## Uncharacterized protein (KHSRP) in Cavia porcellus [H0V4S0]

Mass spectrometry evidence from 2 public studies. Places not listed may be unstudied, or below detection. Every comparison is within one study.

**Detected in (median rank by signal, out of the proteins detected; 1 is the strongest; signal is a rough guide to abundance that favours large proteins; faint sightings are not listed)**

- retina	rank 120 of 6600 (1 study)
- sclera	rank 270 of 6100 (1 study)
- choroid	rank 430 of 6700 (1 study)
- cochlea	rank 440 of 1300 (1 study)